## Homo sapiens ITCH E3 ubiquitin-protein ligase Itchy homolog (entries 1 to 206 of 618)

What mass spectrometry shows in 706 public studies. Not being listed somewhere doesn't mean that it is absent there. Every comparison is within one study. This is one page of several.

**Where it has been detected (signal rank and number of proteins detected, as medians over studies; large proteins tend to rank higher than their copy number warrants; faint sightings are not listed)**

CA1 region of hippocampus  rank 140 of 5300 (1 study)
myotubes  rank 220 of 4800 (1 study)
cultured breast cell line  rank 680 of 6900 (1 study)
cardiac organoids  rank 710 of 6600 (1 study)
perirhinal cortex  rank 670 of 4900 (1 study)
OE33 cells  rank 870 of 5500 (1 study)
entorhinal cortex  rank 840 of 4800 (1 study)
H441 cells  rank 1100 of 7600 (3 studies, 810 to 1500)
SCC13 cells  rank 840 of 4400 (1 study)
sputum  rank 620 of 2200 (2 studies, 360 to 880)
BT-474 cells  rank 1000 of 5800 (4 studies, 420 to 2200)
head and neck squamous cell carcinoma tumor  rank 1300 of 9200 (1 study)
HCCLM3 cells  rank 1000 of 5800 (1 study)
TIG-3 cells  rank 1200 of 6700 (1 study)
low-grade serous ovarian cancer cells  rank 840 of 3400 (1 study)
LM2 cells  rank 1300 of 7400 (1 study)
anterior lens capsule  rank 1100 of 5500 (1 study)
Ewing sarcoma cells  rank 1300 of 7300 (1 study)
NCI-H1568 cells  rank 1400 of 7200 (1 study)
CHP-212 cells  rank 740 of 1900 (1 study)
HUVEC-CS cells  rank 1300 of 5900 (1 study)
D283 Med cells  rank 1700 of 9600 (1 study)
HMC3 cells  rank 1600 of 8100 (2 studies, 1300 to 1900)
hippocampus  rank 1300 of 5000 (2 studies, 110 to 2400)
MDA-MB-231-LM2 cells  rank 1400 of 5600 (1 study)
SW1990 cells  rank 1500 of 7000 (1 study)
bone marrow mesenchymal stem cells  rank 1400 of 5500 (2 studies, 850 to 1900)
SKOV3-IP1 cells  rank 1500 of 6300 (1 study)
SaOS-2 cells  rank 1600 of 7000 (1 study)
VM-Cub-1 cells  rank 920 of 2400 (1 study)
BT-20 cells  rank 1700 of 8100 (1 study)
kidney tubular epithelial cells  rank 1800 of 9200 (1 study)
JHOC-5 cells  rank 1600 of 6900 (2 studies, 1500 to 1800)
ovarian clear cell carcinoma cells  rank 1500 of 6100 (1 study)
white matter  rank 1700 of 6900 (1 study)
urothelial tumor cells  rank 1300 of 3700 (1 study)
HaCaT cells  rank 1800 of 7500 (4 studies, 1100 to 4600)
OECM-1 cells  rank 1700 of 6700 (1 study)
urothelial tumoroids  rank 1300 of 3800 (1 study)
JeKo-1 cells  rank 1600 of 5500 (1 study)
cervical squamous cell carcinoma cells  rank 1700 of 6300 (1 study)
urothelial cells (Homo sapiens with BK polyomavirus)  rank 1900 of 7500 (1 study)
foreskin fibroblasts  rank 1800 of 7200 (1 study)
urothelial cells  rank 1900 of 7500 (1 study)
NCI-H660 cells  rank 2100 of 9500 (1 study)
cultured cancer cells  rank 2000 of 8300 (1 study)
SCC61 cells  rank 1300 of 3300 (1 study)
NCI-H929 cells  rank 2100 of 8500 (1 study)
LS1034 cells  rank 2000 of 7900 (1 study)
fibroblasts (Homo sapiens with Murine respirovirus)  rank 1900 of 7300 (1 study)
HBEC3-KT cells  rank 1500 of 4600 (1 study)
BxPC-3 cells  rank 1300 of 3400 (2 studies)
HFE145 cells  rank 1100 of 2400 (1 study)
RC-K8 cells  rank 2000 of 7800 (1 study)
SCaBER cells  rank 1700 of 5400 (1 study)
RT-112 cells  rank 1200 of 2600 (1 study)
hTERT RPE-1 cells  rank 2000 of 7800 (2 studies, 1800 to 2300)
COR-L24 cells  rank 2100 of 8500 (1 study)
SU.86.86 cells  rank 2100 of 7900 (1 study)
coronary artery smooth muscle cells  rank 1400 of 3800 (1 study)
T24 cells  rank 1800 of 5700 (3 studies, 960 to 3400)
Panc 10.05 cells  rank 1700 of 5500 (1 study)
glioma stem cells  rank 2000 of 7000 (3 studies, 1600 to 3800)
N/TERT keratinocytes  rank 1600 of 4700 (1 study)
renal proximal tubular epithelial cells (Homo sapiens with BK polyomavirus)  rank 2100 of 7500 (1 study)
skeletal muscle fibers  rank 1200 of 2400 (1 study)
N/TERT-1 keratinocytes  rank 2000 of 6900 (1 study)
dermal microvascular endothelial cells  rank 2000 of 6700 (2 studies, 1800 to 2200)
renal proximal tubular epithelial cells  rank 2100 of 7500 (1 study)
osteoblasts  rank 2100 of 7100 (1 study)
SNU-C5 cells (Homo sapiens with Escherichia coli)  rank 2400 of 9100 (1 study)
prefrontal cortex  rank 2300 of 8500 (1 study)
A549 cells (Homo sapiens with Simian adenovirus Y25 with Severe acute respiratory syndrome coronavirus 2)  rank 2000 of 6400 (1 study)
bronchoalveolar lavage fluid  rank 1700 of 4600 (1 study)
bronchial epithelial cells (Homo sapiens with Severe acute respiratory syndrome coronavirus 2)  rank 1900 of 5400 (1 study)
osteosarcoma cells  rank 2200 of 7100 (1 study)
MO3.13 cells  rank 1300 of 2400 (2 studies, 640 to 1900)
KBM-7 cells  rank 2300 of 7500 (1 study)
SNU-C5 cells  rank 2300 of 8000 (1 study)
U-87 MG cells  rank 2300 of 7400 (3 studies, 1800 to 3100)
BT-549 cells  rank 2200 of 7000 (3 studies, 1700 to 3400)
NCH82 cells  rank 1300 of 2600 (1 study)
umbilical vein endothelial cells  rank 2200 of 6500 (1 study)
SNU-423 cells  rank 2200 of 6600 (1 study)
SK-BR-3 cells  rank 2000 of 5600 (1 study)
bronchial epithelial cells (Homo sapiens with Severe acute respiratory syndrome-related coronavirus)  rank 2000 of 5400 (1 study)
PSN1 cells  rank 2600 of 8900 (1 study)
MDA-MB-231 cells  rank 2100 of 5700 (21 studies, middle half 1800 to 2600)
AsPC-1 cells  rank 2000 of 5300 (2 studies, 1900 to 2200)
mesenchymal stem cells  rank 2300 of 6900 (2 studies, 1900 to 2700)
blastocyst  rank 2100 of 5800 (1 study)
skeletal muscle myotubes  rank 1600 of 3300 (1 study)
BJ fibroblasts  rank 1400 of 2500 (1 study)
MFM223 and MDA-MB-231 cells  rank 2300 of 6900 (1 study)
HPAF-II cells  rank 2000 of 4900 (1 study)
1321N1 cells  rank 2900 of 11000 (1 study)
DKFZ-BT66 cells  rank 2100 of 5700 (1 study)
LX-2 cells  rank 2400 of 7300 (2 studies, 1800 to 3100)
A549 cells (Homo sapiens with Influenza B virus)  rank 2100 of 5300 (1 study)
A431 cells  rank 2500 of 7900 (3 studies, 2000 to 3000)
MOLT-4 cells  rank 2100 of 5600 (2 studies, 2100 to 2200)
DKFZ-BT40 cells  rank 2100 of 5600 (1 study)
HEK293T cells (Homo sapiens with Severe acute respiratory syndrome coronavirus 2)  rank 2100 of 5200 (1 study)
Caco-2 cells  rank 2100 of 5200 (5 studies, 1600 to 4100)
cancer cell lines  rank 2400 of 6900 (2 studies, 1900 to 2800)
H1299 cells  rank 2500 of 7500 (2 studies, 2300 to 2700)
luminal progenitor cells  rank 2200 of 5800 (1 study)
liver sinusoidal endothelial cells  rank 2400 of 6800 (1 study)
DLD-1 cells  rank 2400 of 6600 (5 studies, 1800 to 5000)
GAMG cells  rank 2500 of 7000 (2 studies, 2300 to 2600)
prostate cancer cells  rank 2500 of 7100 (3 studies, 950 to 4100)
bronchial epithelial cells  rank 2200 of 5500 (1 study)
NCI-H23 cells  rank 2300 of 6100 (2 studies, 1800 to 2800)
VL-17A cells  rank 2300 of 6100 (1 study)
PC-3 cells  rank 2400 of 6400 (9 studies, middle half 1800 to 2700)
KYSE-270 cells  rank 2700 of 8300 (1 study)
OCI-Ly1 cells  rank 2700 of 7900 (1 study)
OVSAHO cells  rank 2100 of 5000 (1 study)
A431/CCKBR cells  rank 1800 of 3500 (1 study)
Caco-2 cells (Homo sapiens with Severe acute respiratory syndrome coronavirus 2)  rank 2200 of 5100 (4 studies, 1600 to 3000)
C-28/I2 cells  rank 1900 of 3800 (1 study)
Flp-In T-REx 293 cells  rank 2800 of 8300 (1 study)
skeletal muscle  rank 2100 of 4600 (2 studies, 1800 to 2400)
skin  rank 2300 of 5400 (1 study)
Huh1 cells  rank 2400 of 5900 (2 studies, 1400 to 3300)
glioblastoma  rank 2800 of 8300 (2 studies, 2700 to 2900)
RPTEC/TERT1 cells  rank 2000 of 4000 (1 study)
JJN-3 cells  rank 2800 of 8400 (1 study)
HCT116 cells  rank 2500 of 6700 (19 studies, middle half 2400 to 3100)
HT-1080 cells  rank 2800 of 8200 (1 study)
BJ-5ta cells  rank 2500 of 6400 (1 study)
SUM159PT cells  rank 2400 of 6000 (4 studies, 1800 to 2800)
ARPE-19 cells  rank 2800 of 8300 (1 study)
HFFF-TERT fibroblasts (Homo sapiens with human cytomegalovirus)  rank 2400 of 5800 (1 study)
lentoid bodies  rank 2900 of 8700 (1 study)
transplanted colon organoids  rank 2200 of 4700 (1 study)
SK-MEL-28 cells  rank 3300 of 11000 (1 study)
HLE-B3 cells  rank 2200 of 4600 (1 study)
MRC-5 cells (Homo sapiens with Simian adenovirus Y25 with Severe acute respiratory syndrome coronavirus 2)  rank 2400 of 5900 (1 study)
HPAC cells  rank 2500 of 6100 (1 study)
HT-29 cells  rank 2800 of 7500 (5 studies, 690 to 5000)
Huh7 cells  rank 2800 of 7600 (7 studies, 1800 to 4100)
low-grade serous ovarian carcinoma cell lines  rank 2400 of 5500 (1 study)
THP-1 macrophages  rank 2400 of 5500 (3 studies, 360 to 3600)
OPM-2 cells  rank 2900 of 8100 (1 study)
blood platelets  rank 2100 of 4100 (1 study)
Flp-In 293 cells  rank 2800 of 7700 (1 study)
NALM-6 cells  rank 2900 of 8100 (1 study)
Ewing sarcoma xenograft tumors (Homo sapiens with Mus musculus)  rank 2400 of 5600 (1 study)
HFFF-TERT fibroblasts  rank 2700 of 6900 (2 studies, 2600 to 2800)
MKN45 cells  rank 1600 of 2400 (1 study)
giant cell tumor of bone cells  rank 2800 of 7000 (1 study)
HFFF-TERT fibroblasts (Homo sapiens with Vaccinia virus)  rank 2700 of 6900 (2 studies, 2700 to 2800)
BLM cells  rank 2900 of 7700 (1 study)
NCI-H1650 cells  rank 1900 of 3300 (1 study)
blood neutrophils  rank 2100 of 4200 (4 studies, 1900 to 2500)
VCaP cells  rank 2800 of 7100 (1 study)
MNT-1 cells  rank 2500 of 5800 (2 studies, 2000 to 3000)
HAP1 cells  rank 2800 of 7100 (10 studies, middle half 2600 to 3100)
fibroblasts (Homo sapiens with Human betaherpesvirus 5)  rank 2800 of 6900 (1 study)
cultured adipocytes  rank 2600 of 6000 (1 study)
AML cells  rank 2600 of 6000 (3 studies, 2000 to 2900)
organotypic epidermis  rank 2800 of 6700 (1 study)
EA.hy926 cells  rank 3000 of 7900 (2 studies, 2900 to 3100)
lung  rank 3400 of 9800 (2 studies, 2700 to 4000)
Huh7 cells (Homo sapiens with MERS coronavirus)  rank 2800 of 6900 (1 study)
SQ20B cells  rank 1900 of 3200 (1 study)
OKF6/TERT1 cells  rank 2200 of 4100 (1 study)
Capan-2 cells  rank 2100 of 3700 (2 studies, 1600 to 2500)
MRC-5 cells  rank 2300 of 4700 (2 studies, 2200 to 2400)
liver  rank 2500 of 5100 (11 studies, middle half 2400 to 3100)
AC16 cells (Homo sapiens with Severe acute respiratory syndrome coronavirus 2)  rank 2300 of 4400 (1 study)
SW480 cells  rank 3000 of 7400 (6 studies, 2400 to 4300)
iPSC-derived neural cells  rank 3100 of 8300 (1 study)
Calu-3 cells (Homo sapiens with Severe acute respiratory syndrome coronavirus 2)  rank 3000 of 7400 (4 studies, 2200 to 3900)
T-ALL cells  rank 3000 of 7500 (1 study)
tonsil  rank 2400 of 5000 (1 study)
ERα-CALUX cells  rank 2400 of 4700 (1 study)
LS180 cells  rank 3600 of 11000 (1 study)
KM12C cells  rank 2900 of 6800 (1 study)
THP-1 cells  rank 2700 of 5900 (7 studies, 460 to 4800)
SK-OV-3 cells  rank 2400 of 4800 (3 studies, 2300 to 2900)
hepatic stellate cells  rank 2800 of 6400 (1 study)
NCI-H292 cells  rank 2700 of 6000 (1 study)
HGEK-16 gingival keratinocytes (Homo sapiens with Aggregatibacter aphrophilus)  rank 2000 of 3300 (1 study)
LN-229 cells  rank 1900 of 2900 (1 study)
Hs 578T cells  rank 2600 of 5600 (2 studies, 1900 to 3300)
HGEK-16 gingival keratinocytes  rank 1900 of 3100 (1 study)
SW620 cells  rank 2900 of 6700 (4 studies, 2100 to 3000)
retinal pigment epithelium  rank 3000 of 7100 (1 study)
macrophages  rank 2200 of 3900 (1 study)
iPSC-derived endothelial cells  rank 2900 of 6700 (1 study)
U251 cells  rank 2600 of 5400 (3 studies, 2300 to 3900)
SW1463 cells  rank 3300 of 8600 (1 study)
valve interstitial cells  rank 3100 of 7600 (1 study)
MelJuSo cells  rank 2900 of 6700 (1 study)
T-REx-293 cells  rank 3000 of 7100 (2 studies, 2300 to 3700)
TT cells  rank 3200 of 8100 (1 study)
fibroblasts  rank 2900 of 6800 (5 studies, 1600 to 3400)
liver metastasis  rank 3000 of 7000 (1 study)
MM6 cells  rank 2800 of 5900 (1 study)
T2 cells  rank 2500 of 4700 (1 study)
T47D cells  rank 2800 of 5700 (4 studies, 1800 to 3500)
HGEK-16 gingival keratinocytes (Homo sapiens with Aggregatibacter actinomycetemcomitans)  rank 2100 of 3300 (1 study)
MDA-MB-468 cells  rank 3300 of 8200 (2 studies, 2000 to 4700)
LP-1 cells  rank 3300 of 8100 (1 study)